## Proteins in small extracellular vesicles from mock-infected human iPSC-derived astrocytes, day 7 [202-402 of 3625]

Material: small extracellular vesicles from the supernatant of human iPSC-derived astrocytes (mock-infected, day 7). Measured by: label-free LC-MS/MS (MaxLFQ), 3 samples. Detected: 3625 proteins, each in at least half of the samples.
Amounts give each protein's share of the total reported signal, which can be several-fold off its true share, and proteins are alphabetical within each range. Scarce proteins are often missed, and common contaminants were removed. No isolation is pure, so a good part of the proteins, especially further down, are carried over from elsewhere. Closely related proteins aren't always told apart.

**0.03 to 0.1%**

| symbol | accession | protein | known location |
| --- | --- | --- | --- |
| AARS1 | P49588 | Alanine--tRNA ligase, cytoplasmic | cytoplasm and nucleus |
| ABI1 | Q8IZP0 | Abl interactor 1 | cytoplasm and nucleus |
| ACAT2 | Q9BWD1 | Acetyl-CoA acetyltransferase, cytosolic | cytoplasm and cytosol |
| ACTR2 | P61160 | Actin-related protein 2 | cytoplasm and cytoskeleton |
| ACTR3 | P61158 | Actin-related protein 3 | cytoplasm and cytoskeleton |
| ADAM9 | Q13443 | Disintegrin and metalloproteinase domain-containing protein 9 | cell membrane and secreted |
| AEBP1 | Q8IUX7 | Adipocyte enhancer-binding protein 1 | secreted and cytoplasm |
| AHCY | P23526 | Adenosylhomocysteinase | cytoplasm and melanosome |
| AK1 | P00568 | Adenylate kinase isoenzyme 1 | cytoplasm |
| ALDH1A1 | P00352 | Aldehyde dehydrogenase 1A1 | cytoplasm and cytosol |
| ALDH2 | P05091 | Aldehyde dehydrogenase, mitochondrial | mitochondrion |
| ANGPTL2 | Q9UKU9 | Angiopoietin-related protein 2 | secreted |
| ANPEP | P15144 | Aminopeptidase N | cell membrane |
| AP2A1 | O95782 | AP-2 complex subunit alpha-1 | cell membrane and membrane |
| AP2B1 | P63010 | AP-2 complex subunit beta | cell membrane and membrane |
| ASS1 | P00966 | Argininosuccinate synthase | cytoplasm and cytosol |
| ATIC | P31939 | Bifunctional purine biosynthesis protein ATIC | cytoplasm and cytosol |
| ATP6V1A | P38606 | V-type proton ATPase catalytic subunit A | cytoplasm and cytosol |
| ATP6V1B2 | P21281 | V-type proton ATPase subunit B, brain isoform | apical cell membrane and melanosome |
| CADM1 | Q9BY67 | Cell adhesion molecule 1 | cell membrane and synapse |
| CALB2 | P22676 | Calretinin | synapse and cell projection |
| CAMK2D | Q13557 | Calcium/calmodulin-dependent protein kinase type II subunit delta | cell membrane and sarcolemma |
| CAND1 | Q86VP6 | Cullin-associated NEDD8-dissociated protein 1 | cytoplasm and nucleus |
| CANX | P27824 | Calnexin | endoplasmic reticulum and mitochondrion |
| CAPZB | P47756 | F-actin-capping protein subunit beta | cytoplasm and cytoskeleton |
| CASK | O14936 | Peripheral plasma membrane protein CASK | nucleus and cytoplasm |
| CCN1 | O00622 | CCN family member 1 | secreted |
| CCT4 | P50991 | T-complex protein 1 subunit delta | cytoplasm and melanosome |
| CCT5 | P48643 | T-complex protein 1 subunit epsilon | cytoplasm and cytoskeleton |
| CCT7 | Q99832 | T-complex protein 1 subunit eta | cytoplasm |
| CCT8 | P50990 | T-complex protein 1 subunit theta | cytoplasm and cytoskeleton |
| CD151 | P48509 | CD151 antigen | cell membrane |
| CD47 | Q08722 | Leukocyte surface antigen CD47 | cell membrane |
| CELSR2 | Q9HCU4 | Cadherin EGF LAG seven-pass G-type receptor 2 | cell membrane |
| CFL2 | Q9Y281 | Cofilin-2 | nucleus and cytoplasm |
| CKAP4 | Q07065 | Cytoskeleton-associated protein 4 | endoplasmic reticulum and cell membrane |
| CLTA | P09496 | Clathrin light chain A | cytoplasmic vesicle membrane and membrane |
| CNDP2 | Q96KP4 | Cytosolic non-specific dipeptidase | cytoplasm |
| CNN2 | Q99439 | Calponin-2 |  |
| CORO1C | Q9ULV4 | Coronin-1C | cell membrane and cell projection |
| CRMP1 | Q14194 | Dihydropyrimidinase-related protein 1 | cytoplasm and cytoskeleton |
| CSRP2 | Q16527 | Cysteine and glycine-rich protein 2 | nucleus |
| CUTA | O60888 | Protein CutA |  |
| DCHS1 | Q96JQ0 | Protocadherin-16 | cell membrane |
| DCTN1 | Q14203 | Dynactin subunit 1 | cytoplasm and cytoskeleton |
| DCTN2 | Q13561 | Dynactin subunit 2 | cytoplasm and cytoskeleton |
| DDAH2 | O95865 | Putative hydrolase DDAH2 | cytoplasm and mitochondrion |
| DIP2B | Q9P265 | Disco-interacting protein 2 homolog B | cell projection and dendrite |
| DLG1 | Q12959 | Disks large homolog 1 | cell membrane and basolateral cell membrane |
| ECE1 | P42892 | Endothelin-converting enzyme 1 | cell membrane |
| EFNB2 | P52799 | Ephrin-B2 | cell membrane and cell junction |
| EHD2 | Q9NZN4 | EH domain-containing protein 2 | cell membrane and membrane |
| ENAH | Q8N8S7 | Protein enabled homolog | cytoplasm and cytoskeleton |
| EPB41L2 | O43491 | Band 4.1-like protein 2 | cytoplasm and cytoskeleton |
| EPHB2 | P29323 | Ephrin type-B receptor 2 | cell membrane and cell projection |
| ESD | P10768 | S-formylglutathione hydrolase | cytoplasm and cytoplasmic vesicle |
| FABP5 | Q01469 | Fatty acid-binding protein 5 | cytoplasm and nucleus |
| FARP1 | Q9Y4F1 | FERM, ARHGEF and pleckstrin domain-containing protein 1 | cell membrane and synapse |
| FHL1 | Q13642 | Four and a half LIM domains protein 1 | cytoplasm and nucleus |
| FKBP1A/FKBP1C | P62942 | Peptidyl-prolyl cis-trans isomerase FKBP1A | cytoplasm and cytosol |
| FMNL2 | Q96PY5 | Formin-like protein 2 | cytoplasm |
| G6PD | P11413 | Glucose-6-phosphate 1-dehydrogenase | cytoplasm and cytosol |
| GARS1 | P41250 | Glycine--tRNA ligase | cytoplasm and cell projection |
| GLO1 | Q04760 | Lactoylglutathione lyase |  |
| GLRX3 | O76003 | Glutaredoxin-3 | cytoplasm and cytosol |
| GLUD1/GLUD2 | P00367 | Glutamate dehydrogenase 1, mitochondrial | mitochondrion and endoplasmic reticulum |
| GNAQ | P50148 | Guanine nucleotide-binding protein G(q) subunit alpha | cell membrane and Golgi |
| GNB4 | Q9HAV0 | Guanine nucleotide-binding protein subunit beta-4 |  |
| GPC6 | Q9Y625 | Glypican-6 | cell membrane and secreted |
| GPI | P06744 | Glucose-6-phosphate isomerase | cytoplasm and secreted |
| H2AC12/H2AC14/H2AJ/… | Q96KK5 | Histone H2A type 1-H | nucleus and chromosome |
| H2AX/H2AC1 | P16104 | Histone H2AX | nucleus and chromosome |
| H3C1 | P68431 | Histone H3.1 | nucleus and chromosome |
| HLA-DRB1 | P01911 | HLA class II histocompatibility antigen, DRB1 beta chain | cell membrane and endoplasmic reticulum |
| HLA-E | P13747 | HLA class I histocompatibility antigen, alpha chain E | cell membrane and Golgi |
| HSPA4 | P34932 | Heat shock 70 kDa protein 4 | cytoplasm |
| HSPA6/HSPA7 | P17066 | Heat shock 70 kDa protein 6 |  |
| HSPD1 | P10809 | 60 kDa heat shock protein, mitochondrial | mitochondrion |
| HYOU1 | Q9Y4L1 | Hypoxia up-regulated protein 1 | endoplasmic reticulum |
| ICAM1 | P05362 | Intercellular adhesion molecule 1 | membrane |
| IDH1 | O75874 | Isocitrate dehydrogenase [NADP] cytoplasmic | cytoplasm and cytosol |
| IGSF3 | O75054 | Immunoglobulin superfamily member 3 | membrane |
| ILK | Q13418 | Scaffold protein ILK | cell junction and focal adhesion |
| ITGB3 | P05106 | Integrin beta-3 | cell membrane and cell projection |
| ITGB4 | P16144 | Integrin beta-4 | cell membrane and cell junction |
| ITGB8 | P26012 | Integrin beta-8 | cell membrane |
| KPNB1 | Q14974 | Importin subunit beta-1 | cytoplasm and nucleus |
| L1CAM | P32004 | Neural cell adhesion molecule L1 | cell membrane and cell projection |
| LAMA4 | Q16363 | Laminin subunit alpha-4 | secreted and extracellular space |
| LAMB1 | P07942 | Laminin subunit beta-1 | secreted and extracellular space |
| LAMC1 | P11047 | Laminin subunit gamma-1 | secreted and extracellular space |
| LAMP1 | P11279 | Lysosome-associated membrane glycoprotein 1 | lysosome and endosome membrane |
| LGALS3 | P17931 | Galectin-3 | cytoplasm and nucleus |
| LIMS1 | P48059 | LIM and senescent cell antigen-like-containing domain protein 1 | cell junction and focal adhesion |
| LIN7C | Q9NUP9 | Protein lin-7 homolog C | cell membrane and basolateral cell membrane |
| LLGL1 | Q15334 | Lethal(2) giant larvae protein homolog 1 | early endosome membrane and Golgi |
| LMNA | P02545 | Prelamin-A/C | nucleus and nucleoplasm |
| MACF1 | H3BPE1 | Microtubule actin crosslinking factor 1 |  |
| MDH1 | P40925 | Malate dehydrogenase, cytoplasmic | cytoplasm and cytosol |
| MIF | P14174 | Macrophage migration inhibitory factor | secreted and cytoplasm |
| MOXD1 | Q6UVY6 | DBH-like monooxygenase protein 1 | endoplasmic reticulum |
| MTHFD1 | P11586 | C-1-tetrahydrofolate synthase, cytoplasmic | cytoplasm |
| MYH10 | P35580 | Myosin-10 | cell projection and lamellipodium |
| MYL12A/MYL12B | P19105 | Myosin regulatory light chain 12A |  |
| MYO1B | O43795 | Unconventional myosin-Ib |  |
| NAP1L4 | Q99733 | Nucleosome assembly protein 1-like 4 | nucleus and cytoplasm |
| NCAM1 | P13591 | Neural cell adhesion molecule 1 | cell membrane and secreted |
| NCL | P19338 | Nucleolin | nucleus and nucleolus |
| NHERF2 | Q15599 | Na(+)/H(+) exchange regulatory cofactor NHE-RF2 | endomembrane system and nucleus |
| NIBAN1 | Q9BZQ8 | Protein Niban 1 | cytoplasm and membrane |
| NIBAN2 | Q96TA1 | Protein Niban 2 | cytoplasm and cytosol |
| NOTCH1 | P46531 | Neurogenic locus notch homolog protein 1 | cell membrane and late endosome membrane |
| NPM1 | P06748 | Nucleophosmin | nucleus and nucleolus |
| NPTN | Q9Y639 | Neuroplastin | cell membrane and postsynaptic density |
| NRP2 | O60462 | Neuropilin-2 | membrane and secreted |
| PABPC1 | P11940 | Polyadenylate-binding protein 1 | cytoplasm and stress granule |
| PACSIN2 | Q9UNF0 | Protein kinase C and casein kinase substrate in neurons protein 2 | cytoplasm and cytoskeleton |
| PAFAH1B2 | P68402 | Platelet-activating factor acetylhydrolase IB subunit alpha2 | cytoplasm |
| PALLD | Q8WX93 | Palladin | cytoplasm and cytoskeleton |
| PALM | O75781 | Paralemmin-1 | cell membrane and cell projection |
| PARK7 | Q99497 | Parkinson disease protein 7 | cell membrane and cytoplasm |
| PCBP1 | Q15365 | Poly(rC)-binding protein 1 | nucleus and cytoplasm |
| PCMT1 | P22061 | Protein-L-isoaspartate(D-aspartate) O-methyltransferase | cytoplasm and cytosol |
| PDIA4 | P13667 | Protein disulfide-isomerase A4 | endoplasmic reticulum and melanosome |
| PDLIM1 | O00151 | PDZ and LIM domain protein 1 | cytoplasm and cytoskeleton |
| PFN2 | P35080 | Profilin-2 | cytoplasm and cytoskeleton |
| PHGDH | O43175 | D-3-phosphoglycerate dehydrogenase |  |
| PHPT1 | Q9NRX4 | 14 kDa phosphohistidine phosphatase | cytoplasm |
| PLCD1 | P51178 | 1-phosphatidylinositol 4,5-bisphosphate phosphodiesterase delta-1 |  |
| PLS3 | P13797 | Plastin-3 | cytoplasm |
| PLXNA1 | Q9UIW2 | Plexin-A1 | cell membrane |
| PLXND1 | Q9Y4D7 | Plexin-D1 | cell membrane and cell projection |
| PODXL | O00592 | Podocalyxin | apical cell membrane and cell projection |
| PPIB | P23284 | Peptidyl-prolyl cis-trans isomerase B | virion and endoplasmic reticulum |
| PPP2R1A | P30153 | Serine/threonine-protein phosphatase 2A 65 kDa regulatory subunit A alpha isoform | cytoplasm and nucleus |
| PRDX2 | P32119 | Peroxiredoxin-2 | cytoplasm |
| PRDX5 | P30044 | Peroxiredoxin-5, mitochondrial | mitochondrion and cytoplasm |
| PREP | P48147 | Prolyl endopeptidase | cytoplasm |
| PRKAR2A | P13861 | cAMP-dependent protein kinase type II-alpha regulatory subunit | cytoplasm and cell membrane |
| PROM1 | O43490 | Prominin-1 | apical cell membrane and cell projection |
| PSMA1 | P25786 | Proteasome subunit alpha type-1 | cytoplasm and nucleus |
| PSMA5 | P28066 | Proteasome subunit alpha type-5 | cytoplasm and nucleus |
| PSMA7 | O14818 | Proteasome subunit alpha type-7 | cytoplasm and nucleus |
| PYGB | P11216 | Glycogen phosphorylase, brain form |  |
| RAB10 | P61026 | Ras-related protein Rab-10 | cytoplasmic vesicle membrane and Golgi |
| RAB11B/RAB11A | Q15907 | Ras-related protein Rab-11B | recycling endosome membrane and cytoplasmic vesicle |
| RAB1A | P62820 | Ras-related protein Rab-1A | Golgi and endoplasmic reticulum |
| RAB5C | P51148 | Ras-related protein Rab-5C | cell membrane and early endosome membrane |
| RALA | P11233 | Ras-related protein Ral-A | cell membrane and cleavage furrow |
| RAN | P62826 | GTP-binding nuclear protein Ran | nucleus and cytoplasm |
| RHOC | P08134 | Rho-related GTP-binding protein RhoC | cell membrane and cleavage furrow |
| RHOG | P84095 | Rho-related GTP-binding protein RhoG | cell membrane |
| RNH1 | P13489 | Ribonuclease inhibitor | cytoplasm and nucleus |
| RPL10A | P62906 | Large ribosomal subunit protein uL1 | cytoplasm |
| RPL12 | P30050 | Large ribosomal subunit protein uL11 | cytoplasm |
| RPL3 | P39023 | Large ribosomal subunit protein uL3 | nucleus and nucleolus |
| RPL4 | P36578 | Large ribosomal subunit protein uL4 | cytoplasm |
| RPL5 | P46777 | Large ribosomal subunit protein uL18 | cytoplasm and nucleus |
| RPL6 | Q02878 | Large ribosomal subunit protein eL6 | cytoplasm and cytosol |
| RPLP1 | P05386 | Large ribosomal subunit protein P1 |  |
| RPLP2 | P05387 | Large ribosomal subunit protein P2 |  |
| RPS11 | P62280 | Small ribosomal subunit protein uS17 | cytoplasm and nucleus |
| RPS12 | P25398 | Small ribosomal subunit protein eS12 | cytoplasm and nucleus |
| RPS16 | P62249 | Small ribosomal subunit protein uS9 | cytoplasm and nucleus |
| RPS2 | P15880 | Small ribosomal subunit protein uS5 | cytoplasm and nucleus |
| RPS27A/UBC | P62979 | Ubiquitin-ribosomal protein eS31 fusion protein | cytoplasm and nucleus |
| RPS3 | P23396 | Small ribosomal subunit protein uS3 | cytoplasm and nucleus |
| RPS4X | P62701 | Small ribosomal subunit protein eS4, X isoform | cytoplasm and nucleus |
| RPS6 | P62753 | Small ribosomal subunit protein eS6 | cytoplasm and nucleus |
| RPS7 | P62081 | Small ribosomal subunit protein eS7 | cytoplasm and cytoskeleton |
| RPS8 | P62241 | Small ribosomal subunit protein eS8 | cytoplasm and membrane |
| RPSA | P08865 | Small ribosomal subunit protein uS2 | cell membrane and cytoplasm |
| S100A10 | P60903 | Protein S100-A10 |  |
| SCRIB | Q14160 | Protein scribble homolog | cell membrane and cell junction |
| SEPTIN11 | Q9NVA2 | Septin-11 | cytoplasm and cytoskeleton |
| SFN | P31947 | 14-3-3 protein sigma | cytoplasm and nucleus |
| SFRP4 | Q6FHJ7 | Secreted frizzled-related protein 4 | secreted |
| SH3BP4 | Q9P0V3 | SH3 domain-binding protein 4 | membrane and clathrin-coated pit |
| SLC39A10 | Q9ULF5 | Zinc transporter ZIP10 | cell membrane and apical cell membrane |
| SND1 | Q7KZF4 | Staphylococcal nuclease domain-containing protein 1 | cytoplasm and nucleus |
| SOD1 | P00441 | Superoxide dismutase [Cu-Zn] | cytoplasm and nucleus |
| SPARC | P09486 | SPARC | secreted and extracellular space |
| SRGAP2 | O75044 | SLIT-ROBO Rho GTPase-activating protein 2 | cell membrane and cell projection |
| SRI | P30626 | Sorcin | cytoplasm and sarcoplasmic reticulum membrane |
| SSC5D | A1L4H1 | Soluble scavenger receptor cysteine-rich domain-containing protein SSC5D | secreted and cytoplasm |
| ST13/ST13P5 | P50502 | Hsc70-interacting protein | cytoplasm |
| STIP1 | P31948 | Stress-induced-phosphoprotein 1 | cytoplasm and nucleus |
| STOM | P27105 | Stomatin | cell membrane and cytoplasm |
| STXBP3 | O00186 | Syntaxin-binding protein 3 | cytoplasm and cytosol |
| TAGLN2 | P37802 | Transgelin-2 |  |
| TBCA | O75347 | Tubulin-specific chaperone A | cytoplasm and cytoskeleton |
| TCP1 | P17987 | T-complex protein 1 subunit alpha | cytoplasm and cytosol |
| THY1 | P04216 | Thy-1 membrane glycoprotein | cell membrane |
| TPT1 | P13693 | Translationally-controlled tumor protein | cytoplasm |
| TUBB3 | Q13509 | Tubulin beta-3 chain | cytoplasm and cytoskeleton |
| TUBB8 | Q3ZCM7 | Tubulin beta-8 chain | cytoplasm and cytoskeleton |
| UGDH | O60701 | UDP-glucose 6-dehydrogenase |  |
| USP5 | P45974 | Ubiquitin carboxyl-terminal hydrolase 5 | cytoplasm and stress granule |
| VPS37B | Q9H9H4 | Vacuolar protein sorting-associated protein 37B | late endosome membrane |
| WASF2 | Q9Y6W5 | Actin-binding protein WASF2 | cytoplasm and cytoskeleton |
| YWHAH | Q04917 | 14-3-3 protein eta |  |